## Bos taurus Nucleophosmin (NPM1)

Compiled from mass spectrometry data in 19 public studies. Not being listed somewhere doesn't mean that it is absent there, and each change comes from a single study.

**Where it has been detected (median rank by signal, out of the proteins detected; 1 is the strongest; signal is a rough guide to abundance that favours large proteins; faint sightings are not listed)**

* myoblasts; rank 41 of 4800 (1 study)
* testis; rank 69 of 4400 (1 study)
* blastocyst; rank 100 of 2300 (1 study)
* endometrial epithelial cells; rank 88 of 1700 (1 study)
* cumulus cells; rank 130 of 2100 (1 study)
* rumen wall; rank 66 of 560 (1 study)
* oocytes; rank 75 of 560 (1 study)
* anterior pituitary; rank 200 of 3800 (1 study)
* peripheral blood lymphocytes; rank 210 of 1900 (1 study)
* corpus luteum; rank 210 of 1700 (1 study)
* granulosa cells; rank 380 of 4100 (1 study)
* embryo; rank 280 of 1700 (1 study)
* submandibular gland; rank 380 of 3100 (1 study)
* kidney; rank 770 of 5200 (1 study)
* liver; rank 330 of 720 (1 study)
* rumen epithelium; rank 780 of 3000 (1 study)
* milk somatic cells; rank 720 of 1500 (1 study)

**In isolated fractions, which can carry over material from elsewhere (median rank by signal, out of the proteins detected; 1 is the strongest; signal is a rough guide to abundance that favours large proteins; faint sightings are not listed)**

* endometrium, decellularized extracellular matrix; rank 110 of 1900 (1 study)
* ovarian cortex, decellularized extracellular matrix; rank 230 of 1900 (1 study)
* ovarian medulla, decellularized extracellular matrix; rank 270 of 2200 (1 study)
* oviduct, decellularized extracellular matrix; rank 290 of 2500 (1 study)
* uterine fluid, extracellular vesicles; rank 470 of 2100 (1 study)
* heart, mitochondria; rank 680 of 3500 (1 study)

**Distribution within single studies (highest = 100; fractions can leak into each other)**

* endometrium decellularized extracellular matrix 100, ovarian cortex decellularized extracellular matrix 48, ovarian medulla decellularized extracellular matrix 37, oviduct decellularized extracellular matrix 31

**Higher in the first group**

* blastocyst vs 8-12 cell stage, in pools of 4 in vivo-developed embryos from Holstein donor cows: 4.7-fold (n=4)

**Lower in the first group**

* pregnancy month >7 vs month 1-2, in corpus luteum of German Fleckvieh dairy cows: 2.6-fold (n=8)
* conventional differentiation medium vs undifferentiated myoblasts in myoblast medium, in primary bovine myoblast lines derived from skeletal muscle and expanded in culture: 1.6-fold (n=2)

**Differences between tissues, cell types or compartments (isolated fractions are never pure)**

* endometrium vs oviduct, in Bos taurus decellularized extracellular matrix: 3-fold higher (n=10)